ABCB6 ATP-binding cassette sub-family B member 6 in Homo sapiens [Q9NP58] (entries 1 to 267 of 534)

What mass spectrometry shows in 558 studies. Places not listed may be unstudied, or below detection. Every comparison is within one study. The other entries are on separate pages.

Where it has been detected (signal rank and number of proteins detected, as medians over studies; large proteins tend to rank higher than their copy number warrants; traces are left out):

EBC-1 cells | rank 55 of 7100 (1 study)
SW1463 cells | rank 68 of 8600 (1 study)
choroid plexus organoids | rank 100 of 6300 (1 study)
myocardium | rank 83 of 2800 (1 study)
LPS141 cells | rank 170 of 6600 (1 study)
VL-17A cells | rank 180 of 6100 (1 study)
head and neck squamous cell carcinoma tumor | rank 220 of 9200 (1 study)
NCI-H1975 cells | rank 220 of 7900 (1 study)
pelvis bone marrow | rank 200 of 5500 (1 study)
skull bone marrow | rank 180 of 4300 (1 study)
SK-MEL-147 cells | rank 280 of 8000 (1 study)
LGG275 astrocytoma cells | rank 230 of 5300 (1 study)
infected red blood cells (Plasmodium falciparum with Homo sapiens) | rank 160 of 1900 (1 study)
BLM cells | rank 340 of 7700 (1 study)
vertebra bone marrow | rank 300 of 5400 (1 study)
blood | rank 270 of 3400 (1 study)
OPM-2 cells | rank 440 of 8100 (1 study)
imBMEP-A cells | rank 320 of 3500 (1 study)
hepatocyte-like cells | rank 310 of 3300 (1 study)
Flp-In 293 cells | rank 510 of 7700 (1 study)
pelvis | rank 460 of 5400 (1 study)
RCC4 cells | rank 510 of 6300 (1 study)
vertebra | rank 500 of 5700 (1 study)
tear fluid | rank 350 of 2400 (2 studies, 290 to 420)
anterior lens capsule | rank 540 of 5500 (1 study)
D283 Med cells | rank 740 of 9600 (1 study)
retinal pigment epithelium | rank 740 of 7100 (1 study)
COR-L24 cells | rank 820 of 8500 (1 study)
OMM2.3 cells | rank 520 of 3300 (1 study)
red blood cells | rank 240 of 650 (6 studies, 110 to 340)
UPMD2 cells | rank 550 of 3200 (1 study)
umbilical vein endothelial cells | rank 810 of 5900 (3 studies, 550 to 3600)
NCI-H2030 cells | rank 790 of 5600 (2 studies, 500 to 1100)
LS174T cells | rank 840 of 6000 (1 study)
LP-1 cells | rank 990 of 8100 (1 study)
MNT-1 cells | rank 830 of 5800 (2 studies, 510 to 1200)
breast | rank 940 of 7300 (1 study)
skull | rank 750 of 4200 (2 studies, 410 to 1100)
bone marrow reticulocytes | rank 490 of 1700 (1 study)
pancreatic β-like cell spheroids | rank 610 of 2400 (1 study)
temporal artery | rank 830 of 4200 (1 study)
iPSC-derived astrocytes | rank 1100 of 6800 (4 studies, 230 to 2300)
LNCaP cells | rank 1000 of 6000 (7 studies, 390 to 3000)
thoracic aorta | rank 1100 of 6800 (1 study)
thrombus | rank 580 of 1800 (2 studies, 490 to 670)
OV231 cells | rank 1200 of 7200 (1 study)
PC-3 cells | rank 1200 of 6900 (7 studies, 380 to 5200)
reticulocytes | rank 490 of 1200 (1 study)
occipital artery | rank 940 of 4200 (1 study)
melanoma | rank 1300 of 7400 (2 studies, 1100 to 1400)
liver metastasis | rank 1300 of 7000 (1 study)
induced hepatocytes | rank 1200 of 5900 (1 study)
sperm | rank 1000 of 4500 (6 studies, 440 to 1700)
WM239A cells | rank 1300 of 7200 (1 study)
differentiated neurons | rank 880 of 3200 (1 study)
epidermal keratinocytes | rank 920 of 3400 (2 studies, 350 to 1500)
TT cells | rank 1400 of 8100 (1 study)
HEK293 Flp-In cells | rank 1500 of 8400 (1 study)
hepatic progenitor cells | rank 930 of 3400 (1 study)
keratinocytes | rank 1000 of 4000 (2 studies, 140 to 1900)
Huh1 cells | rank 1300 of 5900 (2 studies, 980 to 1500)
skin fibroblasts | rank 1200 of 5100 (4 studies, 760 to 3000)
prostate tumor orthograft (Homo sapiens with Mus musculus) | rank 900 of 3000 (1 study)
microglia | rank 1400 of 7200 (1 study)
diffuse intrinsic pontine glioma cells | rank 960 of 3300 (1 study)
UMRC-2 cells | rank 840 of 2400 (1 study)
SU.86.86 cells | rank 1600 of 7900 (1 study)
cerebral organoids | rank 1500 of 6800 (4 studies, 180 to 3300)
iPSC-derived midbrain dopaminergic neurons | rank 1500 of 6800 (2 studies, 370 to 2600)
NB1 cells | rank 1600 of 8300 (2 studies, 870 to 2400)
92-1 cells | rank 990 of 2900 (1 study)
skeletal muscle | rank 1300 of 4400 (4 studies, 970 to 3000)
A549-ACE2 cells (Homo sapiens with Severe acute respiratory syndrome-related coronavirus) | rank 1500 of 5700 (1 study)
Hs 578T cells | rank 1500 of 5800 (1 study)
meninges | rank 1100 of 3100 (1 study)
cortical organoids | rank 1300 of 4100 (2 studies, 1000 to 1600)
A673 cells | rank 1600 of 5900 (2 studies)
Merkel cell carcinoma xenograft tumor (Homo sapiens with Mus musculus) | rank 2100 of 11000 (1 study)
OV81.2 cells | rank 1800 of 7200 (1 study)
VCaP cells | rank 1700 of 6300 (2 studies, 1600 to 1800)
craniopharyngioma | rank 1500 of 5300 (1 study)
blood platelets | rank 1300 of 3700 (2 studies, 1100 to 1500)
dermal microvascular endothelial cells | rank 1700 of 6700 (2 studies, 360 to 3100)
iris | rank 1100 of 2800 (1 study)
H460 cells | rank 1500 of 4800 (2 studies, 1200 to 1800)
U251 cells | rank 1600 of 5400 (3 studies, 1300 to 2400)
pancreas | rank 1600 of 5400 (2 studies, 360 to 2900)
hepatic stellate cells | rank 1800 of 6400 (1 study)
type 1 skeletal muscle fibers | rank 980 of 1900 (1 study)
differentiated neural progenitor cells | rank 1800 of 5900 (1 study)
SaOS-2 cells | rank 1700 of 5400 (2 studies, 1300 to 2000)
SK-MEL-2 cells | rank 1900 of 6600 (1 study)
1411H cells | rank 1100 of 2100 (1 study)
BE(2)-C cells | rank 2000 of 7400 (1 study)
drain fluid | rank 890 of 1500 (1 study)
hippocampal graft (Homo sapiens with Mus musculus) | rank 2000 of 7600 (1 study)
primary hepatocytes | rank 1700 of 5400 (2 studies, 1400 to 2000)
olfactory neuroepithelial cells | rank 1300 of 2900 (1 study)
SNU-387 cells | rank 1900 of 6300 (2 studies, 550 to 3300)
OVCAR-3 cells | rank 2300 of 8700 (2 studies, 1200 to 3400)
SK-BR-3 cells | rank 1800 of 5600 (1 study)
platelets | rank 1500 of 3500 (5 studies, 190 to 2100)
type 2 skeletal muscle fibers | rank 1100 of 1900 (1 study)
A549-ACE2 cells | rank 2000 of 6000 (2 studies, 1400 to 2500)
KCNR cells | rank 2400 of 8700 (1 study)
Ewing sarcoma cells | rank 2200 of 7300 (1 study)
A549-ACE2 cells (Homo sapiens with Severe acute respiratory syndrome coronavirus 2) | rank 2000 of 6000 (2 studies, 1200 to 2800)
Huh-7 Lunet cells | rank 1400 of 2700 (1 study)
A549 cells (Homo sapiens with Influenza A virus) | rank 2500 of 8800 (2 studies, 1300 to 3700)
dermal fibroblasts | rank 2000 of 5900 (5 studies, 1100 to 3500)
ovarian tumor | rank 2400 of 8100 (2 studies, 230 to 4600)
granulosa cells | rank 1800 of 4600 (3 studies, 1600 to 2200)
K562 cells | rank 2200 of 6500 (18 studies, middle half 850 to 3500)
prostate cancer cells | rank 2000 of 5500 (2 studies, 700 to 3300)
valve interstitial cells | rank 2400 of 7600 (1 study)
CHP-212 cells | rank 1200 of 1900 (1 study)
bone marrow mesenchymal stem cells | rank 2100 of 5500 (2 studies, 320 to 3900)
intestinal organoid monolayers (Homo sapiens with microbial community) | rank 2200 of 6300 (1 study)
blood neutrophils | rank 1500 of 3000 (2 studies, 1100 to 2000)
HMy2.C1R cells | rank 2500 of 7700 (1 study)
1BR3-hTERT cells | rank 2400 of 7400 (1 study)
Huh7 cells | rank 2400 of 7400 (9 studies, middle half 1500 to 3300)
22Rv1 cells | rank 2100 of 5600 (6 studies, 860 to 3200)
cultured adipocytes | rank 2200 of 6000 (1 study)
glioblastoma cells | rank 2400 of 6800 (4 studies, 2100 to 3400)
Ishikawa cells | rank 1800 of 3900 (1 study)
mobilized peripheral blood CD34+ cells | rank 2600 of 8300 (1 study)
NCI-H838 cells | rank 1600 of 3100 (1 study)
bone marrow mesenchymal stromal cells | rank 2000 of 4800 (2 studies, 220 to 3800)
SK-MEL-28 cells | rank 3000 of 11000 (1 study)
BT-20 cells | rank 2600 of 8100 (1 study)
SW620 cells | rank 2500 of 7200 (2 studies, 340 to 4600)
adipocytes | rank 1800 of 3700 (2 studies, 1500 to 2100)
adrenal gland | rank 2400 of 6300 (3 studies, 1500 to 3500)
SK-N-BE(2)-C cells | rank 2100 of 4700 (1 study)
NCI-H929 cells | rank 2800 of 8500 (1 study)
proximal tubular epithelial cells | rank 2400 of 6400 (1 study)
LM3 cells | rank 2200 of 5300 (1 study)
MCF-7 cells | rank 2500 of 7000 (14 studies, middle half 2000 to 3700)
fibroblasts | rank 2700 of 7500 (2 studies, 1300 to 4000)
MCF7-TR cells | rank 1700 of 3100 (1 study)
frontal lobe | rank 1700 of 3000 (1 study)
paraganglioma | rank 1800 of 3500 (1 study)
MEL202 R625G-DEG cells | rank 2800 of 7900 (1 study)
IMR-90 cells | rank 3000 of 8800 (1 study)
U-87 MG cells | rank 1600 of 2500 (1 study)
cerebral cortex | rank 2500 of 6100 (2 studies, 780 to 4200)
skeletal muscle myotubes | rank 1900 of 3400 (2 studies, 1600 to 2200)
Huh7 cells (Homo sapiens with SARS coronavirus) | rank 2600 of 6500 (1 study)
H1944 cells | rank 1700 of 2700 (1 study)
exocrine pancreas parenchyma | rank 2500 of 5900 (1 study)
Caco-2 cells | rank 2400 of 5200 (5 studies, 790 to 4300)
MelJuSo cells | rank 2700 of 6700 (1 study)
interventricular septum | rank 2400 of 5400 (1 study)
iPSC-derived retinal pigment epithelium | rank 2900 of 7600 (1 study)
MCF10A cells | rank 2800 of 7300 (4 studies, 620 to 5100)
iPSC-derived neural cells | rank 3000 of 8300 (1 study)
midbrain organoids | rank 2600 of 6300 (1 study)
LS1034 cells | rank 3000 of 7900 (1 study)
GP2d cells | rank 2700 of 6200 (1 study)
T47D cells | rank 2600 of 5700 (4 studies, 2000 to 3800)
neuroblastoma cells | rank 2100 of 3800 (1 study)
LM2 cells | rank 2900 of 7400 (1 study)
placenta barrier model | rank 2900 of 7000 (1 study)
H4 cells | rank 2500 of 5100 (1 study)
brown adipocytes | rank 1900 of 3100 (1 study)
PEO1 cells | rank 2700 of 6300 (1 study)
HEK293 cells | rank 2900 of 7200 (20 studies, middle half 1500 to 4700)
aortic valve | rank 2100 of 3800 (1 study)
lung | rank 3300 of 8800 (3 studies, 600 to 5800)
Mast97 cells | rank 3300 of 8700 (1 study)
2-cell embryo | rank 2700 of 6100 (1 study)
OE33 cells | rank 2600 of 5500 (1 study)
hepatocytes | rank 2300 of 4500 (5 studies, 1400 to 3000)
pancreatic cancer cells | rank 2200 of 4000 (1 study)
iPSC-derived astrocytes (Homo sapiens with JC polyomavirus) | rank 3100 of 7600 (1 study)
DU145 cells | rank 2800 of 6200 (2 studies, 2500 to 3100)
kidney tubular epithelial cells | rank 3400 of 9200 (1 study)
QBI-293 cells | rank 3000 of 7000 (1 study)
cerebellum | rank 2200 of 3900 (1 study)
glioblastoma primary cells | rank 2000 of 3200 (1 study)
testis | rank 2700 of 5700 (1 study)
MDA-MB-468 cells | rank 3000 of 6700 (3 studies, 2500 to 3400)
iPSC-derived dopaminergic neurons | rank 3400 of 8800 (1 study)
UPMM3 cells | rank 2100 of 3200 (1 study)
Huh7 cells (Homo sapiens with MERS coronavirus) | rank 3000 of 6900 (1 study)
heart left ventricle | rank 2700 of 5500 (1 study)
bile duct | rank 2500 of 4600 (1 study)
induced neurons | rank 3500 of 8700 (2 studies, 1100 to 5800)
Huh7 cells (Homo sapiens with Severe acute respiratory syndrome coronavirus 2) | rank 3300 of 7600 (1 study)
HepG2 cells | rank 3100 of 6700 (17 studies, middle half 1300 to 3700)
iPSC-derived neurons | rank 3200 of 7400 (2 studies, 1700 to 4800)
pancreatic stroma | rank 2800 of 5300 (1 study)
kidney | rank 2700 of 5200 (2 studies, 2000 to 3500)
liver | rank 2700 of 4900 (10 studies, middle half 2600 to 3000)
liver sinusoidal endothelial cells | rank 3200 of 6800 (1 study)
liver spheroids | rank 3000 of 5900 (1 study)
PSN1 cells | rank 3600 of 8900 (1 study)
MDA-MB-231 cells | rank 3100 of 6300 (8 studies, middle half 1900 to 3700)
MCF7 and T47D cells | rank 3300 of 7400 (1 study)
hematopoietic stem cells | rank 2300 of 3500 (1 study)
MM.1S cells | rank 3200 of 6800 (5 studies, 220 to 4400)
bone marrow stromal stem cells | rank 2400 of 3700 (1 study)
neuroepithelial stem cells | rank 2200 of 3200 (1 study)
brain | rank 3100 of 6300 (1 study)
A549 cells (Homo sapiens with Human adenovirus C serotype 5) | rank 2900 of 5600 (1 study)
NCI-H660 cells | rank 3800 of 9500 (1 study)
kidney tubulointerstitium | rank 3300 of 6800 (1 study)
dentate gyrus | rank 2800 of 4900 (1 study)
LNCaP AI cells | rank 3300 of 6700 (1 study)
substantia nigra | rank 2900 of 5200 (1 study)
iPSC-derived cardioids | rank 2700 of 4600 (1 study)
A549 cells (Homo sapiens with Simian adenovirus Y25 with Severe acute respiratory syndrome coronavirus 2) | rank 3200 of 6400 (1 study)
Caco-2 cells (Homo sapiens with Severe acute respiratory syndrome coronavirus 2) | rank 2800 of 5100 (4 studies, 1800 to 4300)
hepatocyte spheroids | rank 2400 of 3700 (1 study)
prefrontal cortex | rank 3700 of 8500 (1 study)
A549 cells | rank 3200 of 6500 (20 studies, middle half 2700 to 3800)
SUM159PT cells | rank 3100 of 6000 (2 studies, 1800 to 4500)
HaCaT cells | rank 3800 of 9000 (2 studies, 3700 to 4000)
1321N1 cells | rank 4200 of 11000 (1 study)
GSC456 glioblastoma stem cells | rank 3400 of 7000 (1 study)
ovarian clear cell carcinoma cells | rank 3200 of 6100 (1 study)
HT-1080 cells | rank 3800 of 8500 (2 studies, 2900 to 4600)
iPSC-derived cardiac cells | rank 3400 of 6800 (1 study)
CD4+ T cells | rank 3600 of 7700 (1 study)
SK-N-BE(2) cells (Homo sapiens with Human alphaherpesvirus 3) | rank 3100 of 5600 (1 study)
SK-N-BE(2) cells | rank 3400 of 6600 (2 studies, 3100 to 3600)
glioma stem cells | rank 3800 of 8500 (2 studies, 3600 to 4100)
A-498 cells | rank 3600 of 7400 (1 study)
bronchial epithelial cells | rank 2500 of 3700 (1 study)
synovial fibroblasts | rank 3200 of 6000 (1 study)
jejunal enteroids | rank 3400 of 6700 (1 study)
cultured breast cell line | rank 3500 of 6900 (1 study)
A375 cells | rank 3300 of 6000 (10 studies, middle half 2400 to 3700)
BT-474 cells | rank 3700 of 7700 (2 studies, 2400 to 5000)
cultured cancer cells | rank 3900 of 8300 (1 study)
peripheral blood mononuclear cells | rank 3400 of 6500 (2 studies, 3100 to 3700)
leukemic stem/progenitor cells | rank 3800 of 7800 (1 study)
ARPE-19 cells | rank 3900 of 8300 (1 study)
Ewing sarcoma xenograft tumors (Homo sapiens with Mus musculus) | rank 3200 of 5600 (1 study)
iPSC-derived cardiomyocytes | rank 3500 of 6500 (3 studies, 2700 to 3600)
blastocyst | rank 3300 of 5800 (1 study)
articular chondrocytes | rank 3700 of 7200 (1 study)
SET-2 cells | rank 3400 of 5900 (1 study)
osteoblasts | rank 3700 of 7100 (1 study)
KYSE-270 cells | rank 4000 of 8300 (1 study)
nasal epithelium ALI culture (Homo sapiens with Severe acute respiratory syndrome coronavirus 2) | rank 2900 of 4300 (1 study)
brain microvascular endothelial cells | rank 3200 of 5300 (3 studies, 3000 to 4900)
esophagus | rank 3400 of 5900 (2 studies, 3300 to 3500)
nasal epithelium ALI culture | rank 2900 of 4300 (1 study)
MEG-01 cells | rank 3800 of 7400 (1 study)
RH36 cells | rank 2900 of 4300 (1 study)
Calu-3 cells | rank 3900 of 7400 (2 studies, 3000 to 4700)
Calu-3 cells (Homo sapiens with Severe acute respiratory syndrome coronavirus 2) | rank 3900 of 7500 (2 studies, 3300 to 4500)
intestinal epithelial cell monolayers | rank 3300 of 5500 (1 study)
HEK293T cells (Homo sapiens with Severe acute respiratory syndrome coronavirus 2) | rank 3300 of 5200 (1 study)
MDA-MB-231-LM2 cells | rank 3400 of 5600 (1 study)
colorectal tumor | rank 4500 of 10000 (1 study)
lentoid bodies | rank 4300 of 8700 (1 study)
skin | rank 3100 of 4700 (3 studies, 1700 to 3300)
hESC-derived organoids | rank 3900 of 7200 (1 study)
mammary xenograft tumor (Homo sapiens with Mus musculus) | rank 4100 of 8100 (1 study)
high-grade glioma | rank 3100 of 4600 (1 study)
fibroblasts (Homo sapiens with Murine respirovirus) | rank 3900 of 7300 (1 study)
skin tumor | rank 3700 of 6500 (1 study)
SH-SY5Y cells | rank 4000 of 7500 (11 studies, middle half 3300 to 4300)
A549-hACE2 cells (Homo sapiens with Severe acute respiratory syndrome coronavirus 2) | rank 3800 of 6700 (1 study)